Urea-extractable proteome of processed human demineralized bone allografts, cortical and cancellous combined (rows 1–333 of 1332)

Human bone allografts from a tissue bank were pooled from many donors. Cortical material came from the femoral shaft and cancellous material from the femoral head. The bone was cleaned mechanically and chemically, demineralized in hydrochloric acid, and then either left as granules, heat-treated into a moldable putty, or made into putty and sterilized by gamma irradiation. Proteins that could be extracted in 8 M urea from all of these materials were measured together, so the list describes what survives processing and can be solubilized, not the whole bone matrix.

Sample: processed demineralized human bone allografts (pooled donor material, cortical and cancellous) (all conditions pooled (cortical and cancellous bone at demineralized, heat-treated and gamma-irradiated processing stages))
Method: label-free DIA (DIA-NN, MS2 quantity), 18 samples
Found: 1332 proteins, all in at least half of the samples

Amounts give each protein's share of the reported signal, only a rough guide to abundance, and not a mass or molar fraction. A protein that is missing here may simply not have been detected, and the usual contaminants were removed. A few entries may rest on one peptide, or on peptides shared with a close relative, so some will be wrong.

Collagen alpha-1(I) chain (COL1A1) [P02452]: 47%; Collagen alpha-2(I) chain (COL1A2) [P08123]: 26%; Prothrombin (F2) [P00734]: 1.2%; Hemoglobin subunit beta (HBB) [P68871]: 1.2%; Vitronectin (VTN) [P04004]: 1.2%; Pigment epithelium-derived factor (SERPINF1) [P36955]: 1.1%; Dermatopontin (DPT) [Q07507]: 1%; Osteomodulin (OMD) [Q99983]: 1%; Vimentin (VIM) [P08670]: 0.92%; Lumican (LUM) [P51884]: 0.89%; Albumin (ALB) [P02768]: 0.83%; Chondroadherin (CHAD) [O15335]: 0.69%; Histone H4 (H4C1) [P62805]: 0.48%; Decorin (DCN) [P07585]: 0.42%; Collagen alpha-1(II) chain (COL2A1) [P02458]: 0.41%; Thrombospondin-1 (THBS1) [P07996]: 0.35%; Collagen alpha-1(V) chain (COL5A1) [P20908]: 0.32%; Apolipoprotein A-I (APOA1) [P02647]: 0.31%; Actin, cytoplasmic 1 (ACTB/ACTG1) [P60709]: 0.3%; Aggrecan core protein (ACAN) [P16112]: 0.28%; Osteopontin (SPP1) [P10451]: 0.27%; Kininogen-1 (KNG1) [P01042]: 0.26%; Matrix Gla protein (MGP) [P08493]: 0.24%; Clusterin (CLU) [P10909]: 0.24%; Collagen alpha-2(V) chain (COL5A2) [P05997]: 0.23%; Immunoglobulin heavy constant gamma 1 (IGHG1) [P01857]: 0.22%; Myeloblastin (PRTN3) [P24158]: 0.21%; Protein S100-A9 (S100A9) [P06702]: 0.2%; Biglycan (BGN) [P21810]: 0.19%; Vitamin K-dependent protein C (PROC) [P04070]: 0.18%.
Collagen alpha-1(XII) chain (COL12A1) [Q99715]: 0.17%; Fibromodulin (FMOD) [Q06828]: 0.15%; Tubulin alpha-1B chain (TUBA1B) [P68363]: 0.15%; Prelamin-A/C (LMNA) [P02545]: 0.15%; Collagen alpha-3(VI) chain (COL6A3) [P12111]: 0.14%; Hemoglobin subunit alpha (HBA1) [P69905]: 0.13%; Alpha-1-antitrypsin (SERPINA1) [P01009]: 0.13%; Protein Z-dependent protease inhibitor (SERPINA10) [Q9UK55]: 0.13%; Versican core protein (VCAN) [P13611]: 0.11%; Serum amyloid P-component (APCS) [P02743]: 0.11%; Collagen alpha-1(XXII) chain (COL22A1) [Q8NFW1]: 0.11%; Alpha-2-HS-glycoprotein (AHSG) [P02765]: 0.11%; Coagulation factor IX (F9) [P00740]: 0.1%; C-type lectin domain family 11 member A (CLEC11A) [Q9Y240]: 0.1%; Tetranectin (CLEC3B) [P05452]: 0.095%; Olfactomedin-like protein 3 (OLFML3) [Q9NRN5]: 0.095%; Fibrinogen beta chain (FGB) [P02675]: 0.087%; Endoplasmin (HSP90B1) [P14625]: 0.086%; Annexin A5 (ANXA5) [P08758]: 0.086%; Complement C3 (C3) [P01024]: 0.083%; Fibrinogen gamma chain (FGG) [P02679]: 0.082%; Apolipoprotein A-IV (APOA4) [P06727]: 0.081%; Hemoglobin subunit delta (HBD) [P02042]: 0.081%; Mimecan (OGN) [P20774]: 0.081%; Annexin A2 (ANXA2) [P07355]: 0.08%; ATP synthase F(1) complex subunit beta, mitochondrial (ATP5F1B) [P06576]: 0.08%; ATP synthase F(1) complex subunit alpha, mitochondrial (ATP5F1A) [P25705]: 0.079%; Annexin A6 (ANXA6) [P08133]: 0.077%; Amine oxidase [copper-containing] 3 (AOC3) [Q16853]: 0.077%; Immunoglobulin heavy constant gamma 2 (IGHG2) [P01859]: 0.073%.
Heat shock 70 kDa protein 1A (HSPA1A/HSPA1B) [P0DMV8]: 0.072%; DNA mismatch repair protein Msh2 (MSH2) [P43246]: 0.071%; Exportin-2 (CSE1L) [P55060]: 0.071%; Peroxiredoxin-6 (PRDX6) [P30041]: 0.069%; Carbonic anhydrase 1 (CA1) [P00915]: 0.069%; Ras-related protein Rab-1A (RAB1A) [P62820]: 0.065%; Fibrinogen alpha chain (FGA) [P02671]: 0.063%; Moesin (MSN) [P26038]: 0.063%; Succinyl-CoA:3-ketoacid coenzyme A transferase 1, mitochondrial (OXCT1) [P55809]: 0.063%, detected in 14 of 18; Tropomyosin alpha-4 chain (TPM4) [P67936]: 0.061%; Protein disulfide-isomerase (P4HB) [P07237]: 0.058%; Fatty acid-binding protein, adipocyte (FABP4) [P15090]: 0.058%; Peptidyl-prolyl cis-trans isomerase A (PPIA) [P62937]: 0.057%; Lactadherin (MFGE8) [Q08431]: 0.055%; Alpha-2-macroglobulin (A2M) [P01023]: 0.055%; Vasodilator-stimulated phosphoprotein (VASP) [P50552]: 0.054%; Collagen triple helix repeat-containing protein 1 (CTHRC1) [Q96CG8]: 0.053%; Fibronectin (FN1) [P02751]: 0.052%; Alkaline phosphatase, tissue-nonspecific isozyme (ALPL) [P05186]: 0.052%; Heat shock protein HSP 90-beta (HSP90AB1) [P08238]: 0.052%; Serotransferrin (TF) [P02787]: 0.049%; L-lactate dehydrogenase A chain (LDHA) [P00338]: 0.048%; Myeloperoxidase (MPO) [P05164]: 0.048%; Protein S100-A8 (S100A8) [P05109]: 0.048%; Immunoglobulin heavy constant alpha 2 (IGHA2) [P01877]: 0.048%; Complement component C9 (C9) [P02748]: 0.047%; Osteocalcin (BGLAP) [P02818]: 0.047%; Tenascin (TNC) [P24821]: 0.047%; Plastin-3 (PLS3) [P13797]: 0.047%; Cathepsin G (CTSG) [P08311]: 0.046%.
Prolargin (PRELP) [P51888]: 0.046%; Adipocyte plasma membrane-associated protein (APMAP) [Q9HDC9]: 0.044%; Peroxiredoxin-1 (PRDX1) [Q06830]: 0.044%; Complement C1q subcomponent subunit C (C1QC) [P02747]: 0.043%; Calreticulin (CALR) [P27797]: 0.043%; Collagen alpha-1(III) chain (COL3A1) [P02461]: 0.043%; Basement membrane-specific heparan sulfate proteoglycan core protein (HSPG2) [P98160]: 0.043%; Secreted phosphoprotein 24 (SPP2) [Q13103]: 0.041%; Gelsolin (GSN) [P06396]: 0.041%; E3 ubiquitin-protein ligase UBR4 (UBR4) [Q5T4S7]: 0.04%; Transthyretin (TTR) [P02766]: 0.037%; Lactotransferrin (LTF) [P02788]: 0.037%; Serine protease HTRA1 (HTRA1) [Q92743]: 0.037%; Heterogeneous nuclear ribonucleoproteins A2/B1 (HNRNPA2B1) [P22626]: 0.037%; Vitamin K-dependent protein S (PROS1) [P07225]: 0.037%; Extracellular superoxide dismutase [Cu-Zn] (SOD3) [P08294]: 0.036%; Transforming growth factor beta-1 proprotein (TGFB1) [P01137]: 0.036%; Histidine-rich glycoprotein (HRG) [P04196]: 0.036%; Heat shock cognate 71 kDa protein (HSPA8) [P11142]: 0.036%; Haptoglobin (HP) [P00738]: 0.036%; Histone H2B type 1-J (H2BC11/H2BC17/H2BC3/…) [P06899]: 0.035%; Lysozyme C (LYZ) [P61626]: 0.035%; Tropomyosin alpha-1 chain (TPM1) [P09493]: 0.035%; Heat shock protein beta-1 (HSPB1) [P04792]: 0.034%; Peptidyl-prolyl cis-trans isomerase B (PPIB) [P23284]: 0.034%; Cartilage intermediate layer protein 1 (CILP) [O75339]: 0.034%; Inter-alpha-trypsin inhibitor heavy chain H4 (ITIH4) [Q14624]: 0.034%; 14-3-3 protein zeta/delta (YWHAZ) [P63104]: 0.034%; Ras-related protein Rap-1b (RAP1B) [P61224]: 0.033%; Coagulation factor VII (F7) [P08709]: 0.033%.
Adipocyte enhancer-binding protein 1 (AEBP1) [Q8IUX7]: 0.033%; Collagen alpha-2(XI) chain (COL11A2) [P13942]: 0.033%; Prohibitin 1 (PHB1) [P35232]: 0.032%; Alpha-1-antichymotrypsin (SERPINA3) [P01011]: 0.032%; Nucleobindin-2 (NUCB2) [P80303]: 0.031%; Cartilage oligomeric matrix protein (COMP) [P49747]: 0.031%; Alpha-enolase (ENO1) [P06733]: 0.031%; Dihydrolipoyllysine-residue acetyltransferase component of pyruvate dehydrogenase complex, mitochondrial (DLAT) [P10515]: 0.03%; Actin, alpha cardiac muscle 1 (ACTC1/ACTA1) [P68032]: 0.029%; Transforming growth factor-beta-induced protein ig-h3 (TGFBI) [Q15582]: 0.029%; DNA damage-binding protein 1 (DDB1) [Q16531]: 0.029%; Pregnancy zone protein (PZP) [P20742]: 0.029%; Leukocyte elastase inhibitor (SERPINB1) [P30740]: 0.029%; Heterogeneous nuclear ribonucleoprotein A1 (HNRNPA1) [P09651]: 0.028%; Eukaryotic initiation factor 4A-I (EIF4A1) [P60842]: 0.027%; Ceruloplasmin (CP) [P00450]: 0.027%; Tropomyosin alpha-3 chain (TPM3) [P06753]: 0.026%; Alpha-actinin-4 (ACTN4) [O43707]: 0.026%; Apolipoprotein C-I (APOC1) [P02654]: 0.026%; Dentin matrix acidic phosphoprotein 1 (DMP1) [Q13316]: 0.025%; Thioredoxin-dependent peroxide reductase, mitochondrial (PRDX3) [P30048]: 0.025%; Immunoglobulin kappa light chain (P0DOX7): 0.025%; Complement C4-A (C4A) [P0C0L4]: 0.024%; All-trans-retinol dehydrogenase [NAD(+)] ADH1B (ADH1B) [P00325]: 0.024%; Endoplasmic reticulum chaperone BiP (HSPA5) [P11021]: 0.024%; Histone H2AX (H2AX/H2AC21/H2AC1) [P16104]: 0.024%; Coagulation factor X (F10) [P00742]: 0.023%; EMILIN-1 (EMILIN1) [Q9Y6C2]: 0.023%; Ferritin light chain (FTL) [P02792]: 0.023%; Elongation factor 1-alpha 1 (EEF1A1/EEF1A1P5) [P68104]: 0.023%.
Alpha-crystallin B chain (CRYAB) [P02511]: 0.022%; Complement C1q tumor necrosis factor-related protein 5 (C1QTNF5) [Q9BXJ0]: 0.022%; Integral membrane protein 2B (ITM2B) [Q9Y287]: 0.022%; Vitrin (VIT) [Q6UXI7]: 0.022%; Inter-alpha-trypsin inhibitor heavy chain H1 (ITIH1) [P19827]: 0.022%; Vitamin K-dependent protein Z (PROZ) [P22891]: 0.022%; Polyubiquitin-B (UBB/UBC/RPS27A/…) [P0CG47]: 0.021%; Profilin-1 (PFN1) [P07737]: 0.021%; Immunoglobulin heavy constant alpha 1 (IGHA1) [P01876]: 0.021%; Ras-related protein Rab-5C (RAB5C) [P51148]: 0.021%; Collagen alpha-1(IV) chain (COL4A1) [P02462]: 0.021%; CD44 antigen (CD44) [P16070]: 0.021%; Platelet glycoprotein 4 (CD36) [P16671]: 0.021%; Actin-related protein 2/3 complex subunit 4 (ARPC4) [P59998]: 0.02%; Galectin-3-binding protein (LGALS3BP) [Q08380]: 0.02%; Fibrillin-1 (FBN1) [P35555]: 0.02%; Guanine nucleotide-binding protein G(I)/G(S)/G(T) subunit beta-2 (GNB2) [P62879]: 0.02%; Non-selective voltage-gated ion channel VDAC1 (VDAC1) [P21796]: 0.02%; Heterogeneous nuclear ribonucleoprotein K (HNRNPK) [P61978]: 0.02%; Immunoglobulin kappa variable 3-20 (IGKV3-20) [P01619]: 0.02%; C-reactive protein (CRP) [P02741]: 0.019%; Myosin light polypeptide 6 (MYL6) [P60660]: 0.019%; Growth arrest-specific protein 6 (GAS6) [Q14393]: 0.019%; Periostin (POSTN) [Q15063]: 0.019%; Ferritin heavy chain (FTH1) [P02794]: 0.019%; 10 kDa heat shock protein, mitochondrial (HSPE1) [P61604]: 0.019%; Collagen alpha-1(XIV) chain (COL14A1) [Q05707]: 0.019%; Peroxiredoxin-2 (PRDX2) [P32119]: 0.018%; Cathepsin D (CTSD) [P07339]: 0.018%; Apolipoprotein E (APOE) [P02649]: 0.018%.
Plasma protease C1 inhibitor (SERPING1) [P05155]: 0.018%; Kinase suppressor of Ras 1 (KSR1) [Q8IVT5]: 0.018%, detected in 17 of 18; Tubulin beta-4B chain (TUBB4B) [P68371]: 0.018%; Dolichyl-diphosphooligosaccharide--protein glycosyltransferase 48 kDa subunit (DDOST) [P39656]: 0.018%; Immunoglobulin heavy constant mu (IGHM) [P01871]: 0.018%; Carbonic anhydrase 2 (CA2) [P00918]: 0.017%; Myosin-9 (MYH9) [P35579]: 0.017%; Epoxide hydrolase 1 (EPHX1) [P07099]: 0.017%; Sodium/calcium exchanger 3 (SLC8A3) [P57103]: 0.017%; Galectin-1 (LGALS1) [P09382]: 0.017%; Unconventional myosin-Ib (MYO1B) [O43795]: 0.017%; Pyruvate kinase PKM (PKM) [P14618]: 0.017%; Caveolae-associated protein 1 (CAVIN1) [Q6NZI2]: 0.017%; Mast cell carboxypeptidase A (CPA3) [P15088]: 0.017%; Peroxiredoxin-like 2A (PRXL2A) [Q9BRX8]: 0.017%; Glutamyl aminopeptidase (ENPEP) [Q07075]: 0.017%; Cofilin-1 (CFL1) [P23528]: 0.016%; Prohibitin-2 (PHB2) [Q99623]: 0.016%; UBX domain-containing protein 6 (UBXN6) [Q9BZV1]: 0.016%, detected in 15 of 18; Collagen alpha-1(VI) chain (COL6A1) [P12109]: 0.016%; Olfactomedin-like protein 1 (OLFML1) [Q6UWY5]: 0.016%; Annexin A1 (ANXA1) [P04083]: 0.016%; Ras-related protein Rab-11B (RAB11B) [Q15907]: 0.016%; Band 3 anion transport protein (SLC4A1) [P02730]: 0.016%; Transaldolase (TALDO1) [P37837]: 0.016%; Eosinophil peroxidase (EPX) [P11678]: 0.015%, detected in 17 of 18; Multimerin-1 (MMRN1) [Q13201]: 0.015%; Heat shock protein HSP 90-alpha (HSP90AA1) [P07900]: 0.015%; Laminin subunit beta-1 (LAMB1) [P07942]: 0.015%; Elongation factor 2 (EEF2) [P13639]: 0.015%.
Collagen alpha-2(VI) chain (COL6A2) [P12110]: 0.015%; BTB/POZ domain-containing protein KCTD12 (KCTD12) [Q96CX2]: 0.014%; Hydroxyacyl-coenzyme A dehydrogenase, mitochondrial (HADH) [Q16836]: 0.014%; Filamin-A (FLNA) [P21333]: 0.014%; Small ribosomal subunit protein eS10 (RPS10) [P46783]: 0.014%; 14-3-3 protein beta/alpha (YWHAB) [P31946]: 0.014%; Elongation factor 1-gamma (EEF1G) [P26641]: 0.014%; Chloride intracellular channel protein 1 (CLIC1) [O00299]: 0.014%; Methanethiol oxidase (SELENBP1) [Q13228]: 0.014%; Flavin reductase (NADPH) (BLVRB) [P30043]: 0.013%; Neural cell adhesion molecule 1 (NCAM1) [P13591]: 0.013%; Heterogeneous nuclear ribonucleoproteins C1/C2 (HNRNPC) [P07910]: 0.013%; Dolichyl-diphosphooligosaccharide--protein glycosyltransferase subunit 1 (RPN1) [P04843]: 0.013%; Lipopolysaccharide-binding protein (LBP) [P18428]: 0.013%; F-actin-capping protein subunit alpha-2 (CAPZA2) [P47755]: 0.013%; Protein S100-A13 (S100A13) [Q99584]: 0.013%; Amine oxidase [copper-containing] 2 (AOC2) [O75106]: 0.013%; Thioredoxin (TXN) [P10599]: 0.013%; Solute carrier family 25 member 3 (SLC25A3) [Q00325]: 0.013%; Matrix remodeling-associated protein 8 (MXRA8) [Q9BRK3]: 0.013%; Large ribosomal subunit protein eL14 (RPL14) [P50914]: 0.013%; Immunoglobulin heavy variable 3-7 (IGHV3-7) [P01780]: 0.013%; Malate dehydrogenase, cytoplasmic (MDH1) [P40925]: 0.013%; Catalase (CAT) [P04040]: 0.013%; Dolichyl-diphosphooligosaccharide--protein glycosyltransferase subunit 2 (RPN2) [P04844]: 0.013%; Phosphoglycerate kinase 1 (PGK1) [P00558]: 0.012%; Myosin regulatory light chain 12B (MYL12B/MYL12A) [O14950]: 0.012%; Collagen alpha-1(XI) chain (COL11A1) [P12107]: 0.012%; Nucleolin (NCL) [P19338]: 0.012%; Serpin B10 (SERPINB10) [P48595]: 0.012%, detected in 12 of 18.
Non-selective voltage-gated ion channel VDAC2 (VDAC2) [P45880]: 0.012%; Protein disulfide-isomerase A3 (PDIA3) [P30101]: 0.012%; Calmodulin-1 (CALM1/CALM2/CALM3) [P0DP23]: 0.012%; Insulin-like growth factor-binding protein 3 (IGFBP3) [P17936]: 0.012%; L-lactate dehydrogenase B chain (LDHB) [P07195]: 0.012%; Complement C5 (C5) [P01031]: 0.012%; Glyceraldehyde-3-phosphate dehydrogenase (GAPDH) [P04406]: 0.012%; Stomatin (STOM) [P27105]: 0.012%; Creatine kinase B-type (CKB) [P12277]: 0.012%; NADH-cytochrome b5 reductase 3 (CYB5R3) [P00387]: 0.011%; Tubulin beta chain (TUBB) [P07437]: 0.011%; Heparin cofactor 2 (SERPIND1) [P05546]: 0.011%; Insulin-like growth factor-binding protein complex acid labile subunit (IGFALS) [P35858]: 0.011%; Complement component C8 gamma chain (C8G) [P07360]: 0.011%; Histone H1.4 (H1-4/H1-3/H1-2) [P10412]: 0.011%; Plasminogen (PLG) [P00747]: 0.011%; Cadherin-2 (CDH2) [P19022]: 0.011%; Ras-related protein Ral-B (RALB) [P11234]: 0.011%, detected in 17 of 18; Sushi repeat-containing protein SRPX (SRPX) [P78539]: 0.011%; Malate dehydrogenase, mitochondrial (MDH2) [P40926]: 0.011%; Collagen alpha-3(V) chain (COL5A3) [P25940]: 0.011%; Rab GDP dissociation inhibitor beta (GDI2) [P50395]: 0.011%; Secreted frizzled-related protein 3 (FRZB) [Q92765]: 0.011%; Melanoma inhibitory activity protein 2 (MIA2) [Q96PC5]: 0.011%, detected in 15 of 18; Acidic leucine-rich nuclear phosphoprotein 32 family member A (ANP32A) [P39687]: 0.01%; Apolipoprotein C-III (APOC3) [P02656]: 0.01%; Small ribosomal subunit protein RACK1 (RACK1) [P63244]: 0.01%; Antithrombin-III (SERPINC1) [P01008]: 0.01%; Lamin-B2 (LMNB2) [Q03252]: 0.01%; Annexin A3 (ANXA3) [P12429]: 0.0098%.
Complement factor B (CFB) [P00751]: 0.0097%; Alpha-actinin-2 (ACTN2) [P35609]: 0.0096%, detected in 10 of 18; ADP-ribosylation factor 3 (ARF3/ARF1) [P61204]: 0.0096%; Plectin (PLEC) [Q15149]: 0.0095%; Bactericidal permeability-increasing protein (BPI) [P17213]: 0.0094%, detected in 17 of 18; Perilipin-1 (PLIN1) [O60240]: 0.0094%; Transgelin (TAGLN) [Q01995]: 0.0094%; Ras-related protein Rab-6A (RAB6A) [P20340]: 0.0094%; Small ribosomal subunit protein uS3 (RPS3) [P23396]: 0.0093%; Spectrin alpha chain, non-erythrocytic 1 (SPTAN1) [Q13813]: 0.0093%; Translocon-associated protein subunit delta (SSR4) [P51571]: 0.0093%; Small ribosomal subunit protein uS4 (RPS9) [P46781]: 0.0093%; Eukaryotic translation initiation factor 5A-1 (EIF5A) [P63241]: 0.0092%; 14-3-3 protein theta (YWHAQ) [P27348]: 0.0091%; Glycogen phosphorylase, brain form (PYGB) [P11216]: 0.0091%; Cartilage-associated protein (CRTAP) [O75718]: 0.0091%; Bleomycin hydrolase (BLMH) [Q13867]: 0.0091%, detected in 17 of 18; Cartilage intermediate layer protein 2 (CILP2) [Q8IUL8]: 0.0091%; Synaptosomal-associated protein 23 (SNAP23) [O00161]: 0.009%; 14-3-3 protein gamma (YWHAG) [P61981]: 0.009%; Inter-alpha-trypsin inhibitor heavy chain H2 (ITIH2) [P19823]: 0.009%; Splicing factor, proline- and glutamine-rich (SFPQ) [P23246]: 0.0089%; HLA class I histocompatibility antigen, A alpha chain (HLA-A) [P04439]: 0.0089%; Elongation factor 1-delta (EEF1D) [P29692]: 0.0088%; Cytoskeleton-associated protein 4 (CKAP4) [Q07065]: 0.0088%; Hemopexin (HPX) [P02790]: 0.0088%; Collagen alpha-1(IX) chain (COL9A1) [P20849]: 0.0087%; Non-selective voltage-gated ion channel VDAC3 (VDAC3) [Q9Y277]: 0.0086%, detected in 17 of 18; Long-chain-fatty-acid--CoA ligase 1 (ACSL1) [P33121]: 0.0086%; Transmembrane protein 119 (TMEM119) [Q4V9L6]: 0.0086%.
Leucine-rich alpha-2-glycoprotein (LRG1) [P02750]: 0.0086%, detected in 17 of 18; Cystatin-B (CSTB) [P04080]: 0.0085%; Calpain-1 catalytic subunit (CAPN1) [P07384]: 0.0085%; Nucleobindin-1 (NUCB1) [Q02818]: 0.0085%; 60 kDa heat shock protein, mitochondrial (HSPD1) [P10809]: 0.0085%; Aminopeptidase N (ANPEP) [P15144]: 0.0084%; Vinculin (VCL) [P18206]: 0.0084%; Voltage-gated monoatomic cation channel TMEM109 (TMEM109) [Q9BVC6]: 0.0083%, detected in 17 of 18; ATP synthase F(1) complex subunit gamma, mitochondrial (ATP5F1C) [P36542]: 0.0082%; Thioredoxin domain-containing protein 12 (TXNDC12) [O95881]: 0.0082%; X-ray repair cross-complementing protein 6 (XRCC6) [P12956]: 0.0082%; Plastin-2 (LCP1) [P13796]: 0.0082%; Myoglobin (MB) [P02144]: 0.0082%, detected in 15 of 18; Alpha-actinin-1 (ACTN1) [P12814]: 0.0081%; Fructose-bisphosphate aldolase A (ALDOA) [P04075]: 0.0081%; Apolipoprotein B-100 (APOB) [P04114]: 0.0081%; C4b-binding protein alpha chain (C4BPA) [P04003]: 0.0081%, detected in 17 of 18; Talin-1 (TLN1) [Q9Y490]: 0.0081%; D-3-phosphoglycerate dehydrogenase (PHGDH) [O43175]: 0.008%; Prenylcysteine oxidase 1 (PCYOX1) [Q9UHG3]: 0.008%; Protein SET (SET) [Q01105]: 0.008%; Nucleoside diphosphate kinase A (NME1/NME2) [P15531]: 0.0079%; Procollagen C-endopeptidase enhancer 1 (PCOLCE) [Q15113]: 0.0078%; Annexin A7 (ANXA7) [P20073]: 0.0078%; Guanine nucleotide-binding protein G(s) subunit alpha isoforms short (GNAS) [P63092]: 0.0077%; Fermitin family homolog 2 (FERMT2) [Q96AC1]: 0.0076%; Hemoglobin subunit gamma-1 (HBG1/HBG2) [P69891]: 0.0075%; Ras-related protein R-Ras (RRAS) [P10301]: 0.0075%; 14-3-3 protein epsilon (YWHAE) [P62258]: 0.0075%; Calpain small subunit 1 (CAPNS1) [P04632]: 0.0075%.
Small ribosomal subunit protein uS9 (RPS16) [P62249]: 0.0075%; GTP:AMP phosphotransferase AK3, mitochondrial (AK3) [Q9UIJ7]: 0.0075%, detected in 16 of 18; Protein disulfide-isomerase A6 (PDIA6) [Q15084]: 0.0074%.

Type I collagen chains dominate. Below them are small leucine-rich proteoglycans and matrix proteins typical of bone, such as lumican, decorin, biglycan, osteomodulin, fibromodulin, chondroadherin and osteopontin. Plasma and blood proteins such as prothrombin, vitronectin, albumin, kininogen, hemoglobin and immunoglobulin rank highly, which may partly reflect blood and marrow retained in the graft. Type II collagen and aggrecan probably come from articular cartilage attached to the femoral heads. The percentages are shares of the total protein signal, not absolute amounts. They come from technical replicates of pooled donor material, so they do not capture variation between individuals.